Rattus norvegicus Lsm14b, LSM family member 14B [A0A0G2JZY0]

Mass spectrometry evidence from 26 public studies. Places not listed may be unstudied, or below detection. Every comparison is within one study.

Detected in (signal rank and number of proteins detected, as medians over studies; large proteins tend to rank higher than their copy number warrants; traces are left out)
- INS-1E cells; #1700 of 6300 (2 studies, 1600 to 1900)
- heart primordium; #2400 of 7200 (1 study)
- cerebellum molecular layer; #2200 of 5100 (1 study)
- INS-1 cells; #2100 of 5000 (1 study)
- primitive heart tube; #2600 of 7100 (1 study)
- frontal cortex; #2700 of 6700 (1 study)
- spermatocytes; #2300 of 4300 (1 study)
- testis; #2400 of 4400 (2 studies, 1900 to 2900)
- neurointermediate lobe of pituitary; #3200 of 7400 (2 studies)
- spermatids; #2500 of 4200 (1 study)
- heart; #3200 of 6400 (3 studies, 3100 to 4400)
- hippocampus; #3800 of 8500 (2 studies, 3700 to 3900)
- cortical neurons; #2900 of 4700 (1 study)
- kidney; #3800 of 7600 (2 studies, 2000 to 5600)
- cerebellar white matter; #3100 of 4900 (1 study)
- cultured neuronal cells; #4000 of 6300 (1 study)
- right atrium; #3800 of 5700 (1 study)
- cardiomyocytes; #3800 of 5500 (1 study)
- spinal cord; #4700 of 7100 (1 study)

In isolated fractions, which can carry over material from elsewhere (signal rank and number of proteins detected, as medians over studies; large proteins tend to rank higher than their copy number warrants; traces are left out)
- INS-1E cells, membranes; #1200 of 9300 (1 study)
- INS-1E cells, cytoplasm; #2000 of 6800 (1 study)
- INS-1E cells, nucleus; #2300 of 9300 (1 study)

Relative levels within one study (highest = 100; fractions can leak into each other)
- fractions of INS-1E cells: membranes 100, whole 56, cytoplasm 51, nucleus 40

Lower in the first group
- angiotumoroids of primary rat breast tumor cells co-cultured with adipose-derived microvascular fragments in low-attachment culture vs spheroids of rat adipose-derived microvascular fragments grown in low-attachment culture | angiotumoroid (tumor cells plus microvascular fragments) vs microvascular fragment spheroid | 1.5x (n=4)
- lung tissue of rats | 3 h after oleic acid vs before treatment | 1.5x (n=3)
- neonatal rat ventricular myocytes in culture | Tbx18 transduction vs GFP transduction | 1.5x (n=5)

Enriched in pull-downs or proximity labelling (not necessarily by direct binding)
- RNA-interactome-capture pull-downs from cultured neonatal rat cardiomyocytes | UV crosslinked vs non-crosslinked, phenylephrine-treated cells | 4.9x (n=2)